## TPTE – Putative tyrosine-protein phosphatase TPTE, Homo sapiens [P56180]

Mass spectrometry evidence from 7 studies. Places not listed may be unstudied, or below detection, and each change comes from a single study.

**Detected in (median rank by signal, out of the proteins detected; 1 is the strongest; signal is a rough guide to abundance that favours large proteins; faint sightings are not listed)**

sperm: #1200 of 5000 (5 studies, 590 to 2900)
testis: #2600 of 5700 (1 study)

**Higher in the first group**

human 22Rv1 prostate cancer cells vs human RWPE-1 benign prostate epithelial cells; 22Rv1 prostate cancer cells vs benign RWPE-1 cells, both in MEM: quantified only in 22Rv1 (n=3)